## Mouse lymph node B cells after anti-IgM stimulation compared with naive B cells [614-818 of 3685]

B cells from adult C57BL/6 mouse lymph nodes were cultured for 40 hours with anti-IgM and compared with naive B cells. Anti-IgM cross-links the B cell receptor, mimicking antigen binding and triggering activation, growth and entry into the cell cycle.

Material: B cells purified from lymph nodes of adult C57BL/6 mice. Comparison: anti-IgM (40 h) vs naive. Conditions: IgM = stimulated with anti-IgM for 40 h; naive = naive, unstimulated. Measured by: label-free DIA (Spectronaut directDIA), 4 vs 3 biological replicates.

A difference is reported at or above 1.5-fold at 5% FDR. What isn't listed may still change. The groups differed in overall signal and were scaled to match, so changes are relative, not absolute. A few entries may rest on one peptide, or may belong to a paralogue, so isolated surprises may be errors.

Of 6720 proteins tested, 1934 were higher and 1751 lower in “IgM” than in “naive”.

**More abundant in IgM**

| symbol | description | factor |
| --- | --- | --- |
| Ybx3 | Y-box-binding protein 3 | 5.8× |
| Tmed3 | Transmembrane emp24 domain-containing protein 3 | 5.8× |
| Srm | Spermidine synthase | 5.8× |
| Cox7c | Cytochrome c oxidase subunit 7C, mitochondrial | 5.8× |
| Q3TTL0 | Uncharacterized protein C3orf38 homolog | 5.8× |
| Pms1 | Q8PMS1 homolog 1, mismatch repair system component | 5.7× |
| Nab1 | NGFI-A-binding protein 1 | 5.7× |
| Aven | Cell death regulator Aven | 5.6× |
| Ftsj3 | pre-rRNA 2'-O-ribose RNA methyltransferase FTSJ3 | 5.6× |
| Txndc9 | Thioredoxin domain-containing protein 9 | 5.6× |
| Morf4l2 | Mortality factor 4-like protein 2 | 5.5× |
| Slc3a2 | Amino acid transporter heavy chain SLC3A2 | 5.5× |
| Prkca | Protein kinase C alpha type | 5.5× |
| St6galnac4 | Alpha-N-acetyl-neuraminyl-2,3-beta-galactosyl-1,3-N-acetyl-galactosaminide alpha-2,6-sialyltransferase | 5.5× |
| Coq8b | Atypical kinase COQ8B, mitochondrial | 5.5× |
| Top2a | DNA topoisomerase 2-alpha | 5.3× |
| Ddx28 | Probable ATP-dependent RNA helicase DDX28 | 5.3× |
| Gusb | Beta-glucuronidase | 5.3× |
| Slc31a1 | High affinity copper uptake protein 1 | 5.3× |
| Irf4 | Interferon regulatory factor 4 | 5.3× |
| Psmb5 | Proteasome subunit beta type-5 | 5.2× |
| Alcam | CD166 antigen | 5.2× |
| Abcf2 | ATP-binding cassette sub-family F member 2 | 5.2× |
| Mettl6 | tRNA N(3)-cytidine methyltransferase METTL6 | 5.2× |
| Mrm3 | rRNA methyltransferase 3, mitochondrial | 5.2× |
| Ttc27 | Tetratricopeptide repeat protein 27 | 5.1× |
| Coa3 | Cytochrome c oxidase assembly factor 3 homolog, mitochondrial | 5.1× |
| Ksr1 | Kinase suppressor of Ras 1 | 5.1× |
| Ctnna1 | Catenin alpha-1 | 5.1× |
| Nampt | Nicotinamide phosphoribosyltransferase | 5.1× |
| Tlr7 | Toll-like receptor 7 | 5.1× |
| Cdc123 | Translation initiation factor eIF2 assembly protein | 5.1× |
| Ggnbp2 | Gametogenetin-binding protein 2 | 5.1× |
| Lyar | Cell growth-regulating nucleolar protein | 5× |
| F13a1 | Coagulation factor XIII A chain | 5× |
| Slc25a17 | Peroxisomal membrane protein PMP34 | 5× |
| Cdc34 | Ubiquitin-conjugating enzyme E2 R1 | 5× |
| Nudt4 | Diphosphoinositol polyphosphate phosphohydrolase 2 | 5× |
| Mkln1 | Muskelin | 5× |
| Smim8 | Small integral membrane protein 8 | 4.9× |
| Hlcs | Biotin--protein ligase | 4.9× |
| Pinx1 | PIN2/TERF1-interacting telomerase inhibitor 1 | 4.9× |
| Ctps1 | CTP synthase 1 | 4.9× |
| Knop1 | Lysine-rich nucleolar protein 1 | 4.9× |
| Gsto1 | Glutathione S-transferase omega-1 | 4.8× |
| Abcc4 | ATP-binding cassette sub-family C member 4 | 4.8× |
| Slc29a3 | Equilibrative nucleoside transporter 3 | 4.8× |
| Slc38a1 | Sodium-coupled neutral amino acid symporter 1 | 4.8× |
| Cdk2ap1 | Cyclin-dependent kinase 2-associated protein 1 | 4.7× |
| Timm8a1 | Mitochondrial import inner membrane translocase subunit Tim8 A | 4.7× |
| Ddx54 | ATP-dependent RNA helicase DDX54 | 4.7× |
| Oxa1l | Mitochondrial inner membrane protein OXA1L | 4.7× |
| Hat1 | Histone acetyltransferase type B catalytic subunit | 4.7× |
| Rif1 | Telomere-associated protein RIF1 | 4.7× |
| Calm1/Calm2/Calm3 | Calmodulin-1 | 4.7× |
| Impdh2 | Inosine-5'-monophosphate dehydrogenase 2 | 4.7× |
| Txlna | Alpha-taxilin | 4.7× |
| Rpl32 | Large ribosomal subunit protein eL32 | 4.7× |
| Gtf2e2 | General transcription factor IIE subunit 2 | 4.7× |
| Mrpl20 | Large ribosomal subunit protein bL20m | 4.6× |
| Retreg1 | Reticulophagy regulator 1 | 4.6× |
| Q91WE4 | UPF0729 protein C18orf32 homolog | 4.6× |
| Nufip2 | FMR1-interacting protein NUFIP2 | 4.6× |
| Nt5dc3 | 5'-nucleotidase domain-containing protein 3 | 4.6× |
| Cyth4 | Cytohesin-4 | 4.6× |
| Nudc | Nuclear migration protein nudC | 4.6× |
| Mgrn1 | E3 ubiquitin-protein ligase MGRN1 | 4.6× |
| Bcl2l11 | Bcl-2-like protein 11 | 4.6× |
| Ccr6 | C-C chemokine receptor type 6 | 4.6× |

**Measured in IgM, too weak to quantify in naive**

| gene | description | replicates detected |
| --- | --- | --- |
| Gpsm3 | G-protein-signaling modulator 3 | 4/4 |
| Actg2 | Actin, gamma-enteric smooth muscle | 4/4 |
| Mis12 | Protein MIS12 homolog | 4/4 |
| Mllt10 | Protein AF-10 | 4/4 |
| Tyw3 | tRNA wybutosine-synthesizing protein 3 homolog | 4/4 |
| Gen1 | Flap endonuclease GEN homolog 1 | 4/4 |
| Spag5 | Sperm-associated antigen 5 | 4/4 |
| Esco2 | N-acetyltransferase ESCO2 | 4/4 |
| Knstrn | Small kinetochore-associated protein | 4/4 |
| Klhl25 | Kelch-like protein 25 | 4/4 |
| Hs2st1 | Heparan sulfate 2-O-sulfotransferase 1 | 4/4 |
| Tet2 | Methylcytosine dioxygenase TET2 | 4/4 |
| Lrrc58 | Leucine-rich repeat-containing protein 58 | 4/4 |
| Iigp1 | Interferon-inducible GTPase 1 | 4/4 |
| Tmem131 | Transmembrane protein 131 | 4/4 |
| Ccnb2 | G2/mitotic-specific cyclin-B2 | 4/4 |
| Dot1l | Q6Histone-lysine N-methyltransferase, H3 lysine-79 specific | 4/4 |
| Ckap2l | Cytoskeleton-associated protein 2-like | 4/4 |
| Ubiad1 | UbiA prenyltransferase domain-containing protein 1 | 4/4 |
| Heg1 | Protein HEG homolog 1 | 4/4 |
| Slc7a6 | Y+L amino acid transporter 2 | 4/4 |
| Nsl1 | Kinetochore-associated protein NSL1 homolog | 4/4 |
| Pyroxd1 | Pyridine nucleotide-disulfide oxidoreductase domain-containing protein 1 | 4/4 |
| Asns | Asparagine synthetase [glutamine-hydrolyzing] | 4/4 |
| Cry1 | Cryptochrome-1 | 4/4 |
| Orai1 | Calcium release-activated calcium channel protein 1 | 4/4 |
| Fads1 | Acyl-CoA (8-3)-desaturase | 4/4 |
| Usp37 | Ubiquitin carboxyl-terminal hydrolase 37 | 4/4 |
| Fanca | Fanconi anemia group A protein homolog | 4/4 |
| Fut8 | Alpha-(1,6)-fucosyltransferase | 4/4 |
| Gcsh | Glycine cleavage system H protein, mitochondrial | 4/4 |
| Lrr1 | Leucine-rich repeat protein 1 | 4/4 |
| Sowahc | Ankyrin repeat domain-containing protein SOWAHC | 4/4 |
| Alkbh6 | Probable RNA/DNA demethylase ALKBH6 | 4/4 |
| Lrrc8d | Volume-regulated anion channel subunit LRRC8D | 4/4 |
| Nabp1 | SOSS complex subunit B2 | 4/4 |
| Aspm | Abnormal spindle-like microcephaly-associated protein homolog | 4/4 |
| Dnajc15 | DnaJ homolog subfamily C member 15 | 4/4 |
| Zranb3 | DNA annealing helicase and endonuclease ZRANB3 | 4/4 |
| Lad1 | Ladinin-1 | 4/4 |
| Pycr1 | Pyrroline-5-carboxylate reductase 1, mitochondrial | 4/4 |
| Sc5d | Lathosterol oxidase | 4/4 |
| Batf | Basic leucine zipper transcriptional factor ATF-like | 4/4 |
| Pmm1 | Phosphomannomutase 1 | 4/4 |
| Mib1 | E3 ubiquitin-protein ligase MIB1 | 4/4 |
| Galnt4 | Polypeptide N-acetylgalactosaminyltransferase 4 | 4/4 |
| Nrp1 | Neuropilin-1 | 4/4 |
| Jade3 | Protein Jade-3 | 4/4 |
| Rpp21 | Ribonuclease P protein subunit p21 | 4/4 |
| Uxs1 | UDP-glucuronic acid decarboxylase 1 | 4/4 |
| Mef2b | Myocyte-specific enhancer factor 2B | 4/4 |
| Kct2 | Keratinocyte-associated transmembrane protein 2 | 4/4 |
| Sgo1 | Shugoshin 1 | 4/4 |
| Per1 | Period circadian protein homolog 1 | 4/4 |
| Cldnd1 | Claudin domain-containing protein 1 | 4/4 |
| Map3k20 | Mitogen-activated protein kinase kinase kinase 20 | 4/4 |
| Znf428 | Zinc finger protein 428 | 4/4 |
| Ift25 | Intraflagellar transport protein 25 homolog | 4/4 |
| Siva1 | Apoptosis regulatory protein Siva | 4/4 |
| Ncbp2as2 | A0A0J9RIKEN cDNA 0610012G03 gene | 4/4 |
| Tfb2m | Dimethyladenosine transferase 2, mitochondrial | 4/4 |
| Mtbp | Mdm2-binding protein | 4/4 |
| Kif14 | Kinesin-like protein KIF14 | 4/4 |
| Asph | Aspartyl/asparaginyl beta-hydroxylase | 4/4 |
| Polr3g | DNA-directed RNA polymerase III subunit RPC7 | 4/4 |
| Maoa | Amine oxidase [flavin-containing] A | 4/4 |
| Ticrr | Treslin | 4/4 |
| Ska1 | SKA complex subunit 1 | 4/4 |

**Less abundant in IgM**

| gene | description | factor |
| --- | --- | --- |
| P01804 | Ig heavy chain V-III region HPC76 | 6.1× |
| Cep250 | Centrosome-associated protein CEP250 | 6.1× |
| Senp7 | Sentrin-specific protease 7 | 6.1× |
| Tnfaip8l2 | Tumor necrosis factor alpha-induced protein 8-like protein 2 | 6.1× |
| Trim65 | E3 ubiquitin-protein ligase TRIM65 | 6.1× |
| Pcmtd1 | Protein-L-isoaspartate O-methyltransferase domain-containing protein 1 | 6.1× |
| Ptpn12 | Tyrosine-protein phosphatase non-receptor type 12 | 6.1× |
| Ripor2 | Rho family-interacting cell polarization regulator 2 | 6× |
| Tespa1 | Protein TESPA1 | 6× |
| Ppm1m | Protein phosphatase 1M | 6× |
| Wdr13 | WD repeat-containing protein 13 | 6× |
| Fgd3 | FYVE, RhoGEF and PH domain-containing protein 3 | 6× |
| Cxxc5 | CXXC-type zinc finger protein 5 | 6× |
| Rufy2 | RUN and FYVE domain-containing protein 2 | 5.9× |
| H2-DMa | Class II histocompatibility antigen, M alpha chain | 5.9× |
| Irak3 | Interleukin-1 receptor-associated kinase 3 | 5.9× |
| Gimap7 | Q8GTPase, IMAP family member 7 | 5.9× |
| Atg16l2 | Protein Atg16l2 | 5.9× |
| Neil1 | Endonuclease 8-like 1 | 5.9× |
| Kif21b | Kinesin-like protein KIF21B | 5.9× |
| Cutc | Copper homeostasis protein cutC homolog | 5.9× |
| Cep78 | Centrosomal protein of 78 kDa | 5.9× |
| Zfp41 | Zinc finger protein 41 | 5.9× |
| Ublcp1 | Ubiquitin-like domain-containing CTD phosphatase 1 | 5.9× |
| Atp6v0a2 | V-type proton ATPase 116 kDa subunit a 2 | 5.9× |
| Trp53i11 | Tumor protein p53-inducible protein 11 | 5.8× |
| Serpinb1a | Leukocyte elastase inhibitor A | 5.8× |
| Tecpr1 | Tectonin beta-propeller repeat-containing protein 1 | 5.8× |
| Ablim1 | Actin-binding LIM protein 1 | 5.8× |
| Fadd | FAS-associated death domain protein | 5.7× |
| Nin | Ninein | 5.7× |
| Slc28a2 | Sodium/nucleoside cotransporter 2 | 5.7× |
| Znf22 | Zinc finger protein 22 | 5.7× |
| Mecp2 | Methyl-CpG-binding protein 2 | 5.7× |
| Tm6sf1 | Transmembrane 6 superfamily member 1 | 5.7× |
| Inpp4b | Type II inositol 3,4-bisphosphate 4-phosphatase | 5.7× |
| Abcd1 | ATP-binding cassette sub-family D member 1 | 5.7× |
| Prr14 | Proline-rich protein 14 | 5.6× |
| Cers4 | Ceramide synthase 4 | 5.6× |
| Srpk3 | SRSF protein kinase 3 | 5.6× |
| Stard10 | START domain-containing protein 10 | 5.6× |
| Cd79b | B-cell antigen receptor complex-associated protein beta chain | 5.6× |
| S100a4 | Protein S100-A4 | 5.6× |
| Fbxl8 | F-box/LRR-repeat protein 8 | 5.6× |
| Naga | Alpha-N-acetylgalactosaminidase | 5.5× |
| H2ac21 | Histone H2A type 2-B | 5.5× |
| Arhgap45 | Rho GTPase-activating protein 45 | 5.5× |
| Mgmt | Methylated-DNA--protein-cysteine methyltransferase | 5.5× |
| Itpr3 | Inositol 1,4,5-trisphosphate-gated calcium channel ITPR3 | 5.5× |
| Ube2d1 | Ubiquitin-conjugating enzyme E2 D1 | 5.5× |
| Itprip | Inositol 1,4,5-trisphosphate receptor-interacting protein | 5.4× |
| Ddah2 | Putative hydrolase DDAH2 | 5.4× |
| Heca | Q3V1Hdc homolog, cell cycle regulator | 5.4× |
| Samhd1 | Deoxynucleoside triphosphate triphosphohydrolase SAMHD1 | 5.4× |
| Stk11ip | Serine/threonine-protein kinase 11-interacting protein | 5.4× |
| Fmo5 | Flavin-containing monooxygenase 5 | 5.4× |
| Ssh1 | Protein phosphatase Slingshot homolog 1 | 5.4× |
| Lpp | Lipoma-preferred partner homolog | 5.4× |
| Myh14 | Myosin-14 | 5.4× |
| Cmpk2 | UMP-CMP kinase 2, mitochondrial | 5.4× |
| Pcif1 | mRNA (2'-O-methyladenosine-N(6)-)-methyltransferase | 5.4× |
| Fcsk | L-fucose kinase | 5.3× |
| Znf512 | Zinc finger protein 512 | 5.3× |
| Hemgn | Hemogen | 5.3× |
| Itih3 | Inter-alpha-trypsin inhibitor heavy chain H3 | 5.3× |
| Ralgps2 | Ras-specific guanine nucleotide-releasing factor RalGPS2 | 5.3× |
| Arrb1 | Beta-arrestin-1 | 5.3× |
| Rgs14 | Regulator of G-protein signaling 14 | 5.2× |